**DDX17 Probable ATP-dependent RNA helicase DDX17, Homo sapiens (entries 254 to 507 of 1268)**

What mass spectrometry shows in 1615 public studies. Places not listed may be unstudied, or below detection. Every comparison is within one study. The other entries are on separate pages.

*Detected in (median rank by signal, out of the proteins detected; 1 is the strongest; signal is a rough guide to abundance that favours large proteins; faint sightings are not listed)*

* nasal epithelium ALI culture (Homo sapiens with Severe acute respiratory syndrome coronavirus 2)	#240 of 4300 (1 study)
* endometrial organoids	#120 of 1100 (1 study)
* H4 cells	#260 of 5100 (1 study)
* HCA2 fibroblasts	#160 of 2000 (1 study)
* KM12L4a cells	#280 of 5600 (1 study)
* cancer cell lines	#310 of 6900 (2 studies, 270 to 340)
* air-liquid interface bronchial epithelial cultures (Homo sapiens with Rhinovirus C)	#160 of 1900 (1 study)
* SKOV3-IP1 cells	#290 of 6300 (1 study)
* cultured cancer cells	#340 of 8300 (1 study)
* Caco-2 cells (Homo sapiens with Severe acute respiratory syndrome coronavirus 2)	#260 of 5100 (4 studies, 190 to 330)
* RD cells (Homo sapiens with Enterovirus A71)	#190 of 2600 (1 study)
* UT-7 cells	#280 of 5900 (1 study)
* NCI-H660 cells	#360 of 9500 (1 study)
* bone marrow leukemic blasts	#180 of 2200 (1 study)
* prostate cancer organoids	#320 of 7100 (1 study)
* placental villi	#210 of 3200 (1 study)
* JeKo-1 cells	#280 of 5500 (1 study)
* UM-UC-3 cells	#240 of 4100 (2 studies, 93 to 400)
* myospheres	#190 of 2500 (1 study)
* liver metastasis	#320 of 7000 (1 study)
* SK-N-BE(2) cells	#310 of 6600 (2 studies, 140 to 480)
* AML blasts	#290 of 5800 (2 studies, 120 to 460)
* Jurkat cells	#290 of 5600 (19 studies, middle half 130 to 380)
* RC-K8 cells	#340 of 7800 (1 study)
* trophectoderm-like cells	#360 of 8600 (1 study)
* induced neurons	#300 of 5900 (5 studies, 200 to 900)
* UPMD2 cells	#220 of 3200 (1 study)
* ARPE-19 cells	#320 of 6600 (2 studies, 170 to 460)
* oral squamous cell carcinoma tissue	#160 of 1700 (1 study)
* glioma stem cells	#330 of 7000 (3 studies, 46 to 420)
* Expi293F cells	#230 of 3400 (1 study)
* induced regulatory T cells	#230 of 3500 (1 study)
* glioblastoma stem cells	#220 of 2900 (2 studies, 200 to 230)
* pancreatic islets	#270 of 4700 (3 studies, 220 to 310)
* MOLM-13 cells	#280 of 4800 (4 studies, 130 to 540)
* MM.1S cells	#300 of 5600 (8 studies, middle half 250 to 370)
* fibroblasts	#300 of 5700 (6 studies, 200 to 660)
* lymphoma cell lines	#380 of 9100 (1 study)
* U937 cells	#310 of 5800 (5 studies, 170 to 420)
* KM12 cells	#300 of 5500 (2 studies, 230 to 360)
* RH36 cells	#260 of 4300 (1 study)
* Calu-3 cells	#350 of 7400 (2 studies, 230 to 470)
* trophectoderm stem cells	#220 of 3000 (1 study)
* BT40 cells	#280 of 4600 (1 study)
* pancreatic cancer cells	#320 of 6300 (3 studies, 180 to 600)
* LUHMES cells	#280 of 4700 (2 studies, 140 to 420)
* HMy2.C1R cells	#360 of 7700 (1 study)
* enteroids	#330 of 6300 (1 study)
* UPMM3 cells	#240 of 3200 (1 study)
* SeAx cells	#240 of 3500 (1 study)
* ileum	#250 of 3500 (1 study)
* olfactory neuroepithelial cells	#230 of 2900 (1 study)
* SF188 cells	#220 of 2800 (1 study)
* LNCaP cells	#300 of 5000 (8 studies, middle half 210 to 410)
* SW480 cells	#350 of 6700 (8 studies, middle half 270 to 510)
* OE19 cells	#240 of 3200 (1 study)
* BJ-5ta cells	#340 of 6400 (1 study)
* IGROV1 cells	#310 of 5200 (1 study)
* HK-2 cells	#290 of 4600 (2 studies, 240 to 340)
* SCC-25 cells	#240 of 3300 (1 study)
* iPSC-derived skeletal muscle cells	#150 of 1200 (1 study)
* HFFF2 cells (Homo sapiens with Human betaherpesvirus 5)	#350 of 6800 (1 study)
* Huh-7 Lunet cells	#220 of 2700 (1 study)
* SD-1 cells	#320 of 5700 (1 study)
* H4 neuroglioma cells	#250 of 3500 (1 study)
* renal proximal tubular epithelial cells	#380 of 7500 (1 study)
* mobilized peripheral blood CD34+ cells	#400 of 8300 (1 study)
* RD cells	#380 of 7700 (2 studies, 360 to 400)
* A2780 cells	#340 of 6100 (4 studies, 280 to 510)
* NBL-S cells	#270 of 3900 (1 study)
* WPMY-1 cells	#240 of 3100 (1 study)
* HepAD38 cells	#290 of 4400 (1 study)
* metastatic pancreatic ductal adenocarcinoma tumor	#370 of 7000 (1 study)
* SUP-T1 cells	#230 of 2700 (2 studies, 93 to 370)
* ovarian clear cell carcinoma cells	#350 of 6100 (1 study)
* KYSE-270 cells	#410 of 8300 (1 study)
* Huh7 xenograft tumor (Homo sapiens with Mus musculus)	#300 of 4400 (1 study)
* NB1 cells	#410 of 8300 (2 studies, 380 to 440)
* renal proximal tubular epithelial cells (Homo sapiens with BK polyomavirus)	#390 of 7500 (1 study)
* VM-Cub-1 cells	#220 of 2400 (1 study)
* THP-1 macrophages	#280 of 4000 (10 studies, middle half 210 to 560)
* cancer-associated fibroblasts	#370 of 6700 (2 studies, 240 to 510)
* BPH1 cells	#180 of 1600 (1 study)
* liver sinusoidal endothelial cells	#380 of 6800 (1 study)
* HSMM-C3 cells	#300 of 4100 (1 study)
* iPSC-derived dopaminergic neurons	#430 of 8800 (1 study)
* OKF6/TERT1 cells	#300 of 4100 (1 study)
* pancreas	#280 of 3600 (6 studies, 160 to 310)
* Huh1 cells	#360 of 5900 (2 studies, 270 to 450)
* iPSC-derived cardiomyocytes	#320 of 4600 (8 studies, middle half 230 to 360)
* leukemic stem/progenitor cells	#420 of 7800 (1 study)
* A-498 cells	#340 of 5300 (2 studies, 170 to 520)
* CD8+ T cells	#230 of 2400 (4 studies, 140 to 520)
* induced hepatocytes	#360 of 5900 (1 study)
* HSC-6 cells	#270 of 3200 (1 study)
* endothelial cells	#240 of 2700 (2 studies, 180 to 320)
* A375 cells	#360 of 5600 (16 studies, middle half 300 to 450)
* WM239A cells	#410 of 7200 (1 study)
* dentate gyrus	#340 of 4900 (1 study)
* trophoblast stem cells	#350 of 5200 (2 studies, 140 to 560)
* Huh7 cells (Homo sapiens with MERS coronavirus)	#400 of 6900 (1 study)
* urothelial cells (Homo sapiens with BK polyomavirus)	#420 of 7500 (1 study)
* iPSC-derived retinal pigment epithelium	#420 of 7600 (1 study)
* urothelial cells	#420 of 7500 (1 study)
* activated CD4+ T cells	#290 of 3400 (1 study)
* pancreatic β-like cell spheroids	#240 of 2400 (1 study)
* astrocytes (Homo sapiens with Human immunodeficiency virus 1 with Severe acute respiratory syndrome coronavirus 2)	#360 of 5600 (1 study)
* HFF-1 cells (Homo sapiens with Human betaherpesvirus 5)	#350 of 5100 (1 study)
* A549 cells (Homo sapiens with Influenza A virus)	#450 of 8600 (3 studies, 290 to 540)
* OECM-1 cells	#400 of 6700 (1 study)
* MNT-1 cells	#370 of 5800 (2 studies, 160 to 580)
* WM-266-4 cells	#240 of 2500 (1 study)
* HPAF-II cells	#300 of 3800 (2 studies, 180 to 430)
* giant cell tumor of bone cells	#420 of 7000 (1 study)
* LS1034 cells	#440 of 7900 (1 study)
* dental pulp stem cells	#330 of 4400 (1 study)
* brain microvascular endothelial cells	#350 of 4900 (5 studies, 120 to 360)
* THP-1 cells (Homo sapiens with Semliki Forest virus)	#350 of 4900 (1 study)
* bladder cancer cell lines	#350 of 4900 (1 study)
* HFFF2 cells	#410 of 6700 (1 study)
* TT cells	#450 of 8100 (1 study)
* Panc-1 cells	#370 of 5300 (9 studies, middle half 330 to 420)
* U1 cells (Homo sapiens with Human immunodeficiency virus 1)	#400 of 6400 (1 study)
* HAP1 cells	#420 of 7000 (12 studies, middle half 320 to 450)
* Huh7 cells (Homo sapiens with SARS coronavirus)	#410 of 6500 (1 study)
* 92-1 cells	#280 of 2900 (1 study)
* hippocampal graft (Homo sapiens with Mus musculus)	#440 of 7600 (1 study)
* endothelial colony forming cells	#460 of 8300 (1 study)
* AC16 cells	#410 of 6500 (2 studies, 380 to 440)
* low-grade serous ovarian carcinoma cell lines	#380 of 5500 (1 study)
* A1847 cells	#340 of 4400 (1 study)
* NCI-H838 cells	#290 of 3100 (1 study)
* T47D cells	#330 of 4300 (8 studies, middle half 200 to 510)
* OVCAR-3 cells	#440 of 7300 (3 studies, 310 to 860)
* Calu-3 cells (Homo sapiens with Severe acute respiratory syndrome coronavirus 2)	#440 of 7400 (4 studies, 270 to 560)
* SIG-M5 cells	#400 of 5800 (1 study)
* OVSAHO cells	#370 of 5000 (1 study)
* MM6 cells	#400 of 5900 (1 study)
* neuroblastoma cells	#210 of 1600 (3 studies, 200 to 550)
* exocrine pancreas	#400 of 5800 (2 studies, 270 to 530)
* iPSC-derived cardiomyocyte differentiation culture	#340 of 4400 (1 study)
* Panc 10.05 cells	#390 of 5500 (1 study)
* A549-ACE2 cells	#400 of 5700 (3 studies, 240 to 580)
* urothelial tumor cells	#320 of 3700 (1 study)
* BT-474 cells	#400 of 5800 (4 studies, 92 to 730)
* SK-MEL-2 cells	#430 of 6600 (1 study)
* SK-OV-3 cells	#310 of 3400 (6 studies, 180 to 640)
* HaCaT cells	#260 of 2300 (10 studies, middle half 150 to 450)
* A549-ACE2 cells (Homo sapiens with Severe acute respiratory syndrome coronavirus 2)	#400 of 5700 (3 studies, 230 to 560)
* NT2 cells	#420 of 6100 (2 studies, 300 to 540)
* patient-derived tumoroids	#430 of 6600 (1 study)
* A549-hACE2 cells (Homo sapiens with Severe acute respiratory syndrome coronavirus 2)	#440 of 6700 (1 study)
* hTERT RPE-1 cells	#450 of 7100 (3 studies, 450 to 600)
* UPMM2 cells	#290 of 3000 (1 study)
* BE(2)-C cells	#400 of 5400 (2 studies, 200 to 600)
* K562 cells	#410 of 5900 (24 studies, middle half 260 to 630)
* luminal progenitor cells	#410 of 5800 (1 study)
* cardiac microtissue	#310 of 3300 (1 study)
* SW480 and SW620 cells	#330 of 3700 (1 study)
* A549 cells	#430 of 6200 (31 studies, middle half 300 to 570)
* A549-hACE2 cells	#450 of 6700 (1 study)
* bone marrow	#340 of 3800 (2 studies, 250 to 430)
* DU145 cells	#440 of 6200 (2 studies, 330 to 540)
* glomeruli	#220 of 1600 (3 studies, 180 to 240)
* OE33 cells	#380 of 4600 (2 studies, 360 to 390)
* decidua	#240 of 1900 (1 study)
* prostate cancer cells	#370 of 4500 (4 studies, 78 to 620)
* esophagus	#320 of 3400 (5 studies, 140 to 620)
* SUM159PT cells	#420 of 5600 (6 studies, 44 to 970)
* SU-DIPGXIII cells	#290 of 2600 (1 study)
* T24 cells	#370 of 4400 (4 studies, 270 to 480)
* lung airway cells	#220 of 1500 (1 study)
* NCH82 cells	#290 of 2600 (1 study)
* Mono-Mac-6 cells	#440 of 6000 (1 study)
* AsPC-1 cells	#360 of 4000 (3 studies, 320 to 480)
* iPSC-derived microglia	#390 of 4800 (4 studies, 170 to 660)
* NCI-H1650 cells	#330 of 3300 (1 study)
* OV81.2 cells	#480 of 7200 (1 study)
* Patu-T cells	#300 of 2800 (1 study)
* kidney tubules	#400 of 5000 (1 study)
* head and neck squamous cell carcinoma tumor	#540 of 9200 (1 study)
* DLD-1 cells	#350 of 3800 (9 studies, middle half 300 to 440)
* monocytes	#310 of 2900 (4 studies, 170 to 360)
* articular chondrocytes	#490 of 7200 (1 study)
* skin mast cells	#310 of 2900 (1 study)
* U251 cells	#420 of 5400 (3 studies, 300 to 660)
* HLE-B3 cells	#390 of 4600 (1 study)
* HEK293A cells	#380 of 4400 (1 study)
* HT-1080 cells	#410 of 5000 (5 studies, 160 to 760)
* RERF-LC-KJ cells	#330 of 3300 (1 study)
* HK-2 cells (Homo sapiens with Severe acute respiratory syndrome coronavirus 2)	#380 of 4300 (1 study)
* OCI-AML3 cells	#410 of 5100 (2 studies, 280 to 540)
* Ramos cells	#390 of 4500 (5 studies, 340 to 1200)
* UMRC-2 cells	#280 of 2400 (1 study)
* SW620 cells	#470 of 6500 (5 studies, 210 to 760)
* intrahepatic cholangiocarcinoma cell lines	#300 of 2700 (1 study)
* SW1710 cells	#290 of 2500 (1 study)
* mesangial cells	#480 of 6800 (1 study)
* granulosa cells	#370 of 4000 (4 studies, 250 to 480)
* dermis	#280 of 2300 (3 studies, 110 to 440)
* SH-SY5Y cells	#500 of 7100 (16 studies, middle half 320 to 620)
* glioblastoma tumor	#330 of 3100 (1 study)
* lung adenocarcinoma cells	#440 of 5600 (3 studies, 350 to 1100)
* iPSC-derived astrocytes	#490 of 6800 (4 studies, 200 to 740)
* MDA-MB-415 cells	#380 of 4000 (1 study)
* 2102Ep cells	#340 of 3200 (1 study)
* epidermis	#270 of 2100 (4 studies, 130 to 440)
* bone marrow plasma cells	#420 of 4900 (2 studies, 320 to 530)
* EBC-1 cells	#420 of 5000 (2 studies, 340 to 510)
* MV4-11 cells	#480 of 6300 (6 studies, 250 to 1900)
* intermediate monocytes	#390 of 4100 (1 study)
* A431 cells	#480 of 6200 (4 studies, 400 to 810)
* MIA PaCa-2 cells	#430 of 5000 (12 studies, middle half 250 to 530)
* iPSC-derived endothelial cells	#500 of 6700 (1 study)
* NLF cells	#370 of 3600 (1 study)
* aortic endothelial cells	#480 of 6100 (2 studies, 340 to 620)
* PL45 cells	#310 of 2500 (1 study)
* breast cell lines	#300 of 2300 (1 study)
* striatum	#180 of 840 (1 study)
* NCI-H1975 cells	#460 of 5500 (2 studies, 300 to 620)
* CaOV3 cells	#440 of 5000 (1 study)
* pancreatic tumor	#450 of 5100 (4 studies, 390 to 600)
* monocyte-derived dendritic cells	#290 of 2100 (1 study)
* CD8+ T cell clones	#340 of 2800 (1 study)
* endometrium	#400 of 4000 (1 study)
* SK-BR-3 cells	#470 of 5600 (3 studies, 220 to 610)
* Caco-2 cells	#420 of 4500 (7 studies, 200 to 610)
* C1R cells	#300 of 2200 (1 study)
* MCF7 cells	#400 of 4100 (38 studies, middle half 270 to 510)
* SK-MEL-147 cells	#560 of 8000 (1 study)
* stem cell-derived cardiomyocyte aggregates	#400 of 4000 (1 study)
* A549 cells (Homo sapiens with Severe acute respiratory syndrome coronavirus 2)	#400 of 4100 (4 studies, 290 to 710)
* differentiated SH-SY5Y cells	#230 of 1300 (1 study)
* adipose tissue mast cells	#350 of 3000 (1 study)
* T cells	#390 of 3700 (7 studies, 180 to 1000)
* colon organoids	#370 of 3300 (3 studies, 120 to 380)
* CD8+ CAR-T cells	#510 of 6400 (1 study)
* ChiPS4 cells	#400 of 3900 (1 study)
* RCC4 cells	#510 of 6300 (1 study)
* PC-3 cells	#490 of 5800 (10 studies, middle half 300 to 750)
* LS174T cells	#440 of 4700 (2 studies, 360 to 530)
* iris	#340 of 2800 (1 study)
* Kasumi-1 cells	#440 of 4500 (3 studies, 210 to 2300)
* SiHa cells (Homo sapiens with Human papillomavirus type 16)	#410 of 3900 (1 study)
* 1BR3-hTERT cells	#560 of 7400 (1 study)
* MUTZ-3 cells	#420 of 4200 (1 study)
* HCC1937 cells	#420 of 4100 (1 study)
* limbal epithelial stem cells	#420 of 4100 (1 study)
* HT-29 cells	#560 of 7100 (6 studies, 360 to 740)
* U2OS cells	#460 of 4800 (20 studies, middle half 300 to 620)
* brain endothelial cells	#610 of 8500 (1 study)
* OMM2.5 cells	#380 of 3400 (1 study)
* VL-17A cells	#520 of 6100 (1 study)
* cartilage chondrocytes	#370 of 3100 (1 study)